SAUSA300_1859 (Uncharacterized protein) in Staphylococcus aureus

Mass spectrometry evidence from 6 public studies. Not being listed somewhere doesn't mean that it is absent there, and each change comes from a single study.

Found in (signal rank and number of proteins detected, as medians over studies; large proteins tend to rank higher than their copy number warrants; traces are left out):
- cultured cells | rank 770 of 1300 (4 studies, 530 to 880)

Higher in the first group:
- Staphylococcus aureus USA300 LAC wild-type cells grown in TSB | 500 µM 2,2-dipyridyl (6 h) vs untreated | 1.5× (n=3)

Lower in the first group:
- Staphylococcus aureus USA300 Lac (JE2) cells | 6 µM L15 (5 h) vs DMSO | 1.8× (n=4)
- cells of Staphylococcus aureus USA300 LAC grown in TSB | 16 h vs 3 h of growth | 1.6× (n=4)
- Staphylococcus aureus JE2 (MRSA) cultures grown on agar | growth in milk vs growth on BHI | quantified only in BHI (n=5)
- Staphylococcus aureus JE2 (MRSA) cultures grown on agar | growth in milk vs growth on bovine serum | quantified only in Serum (n=5)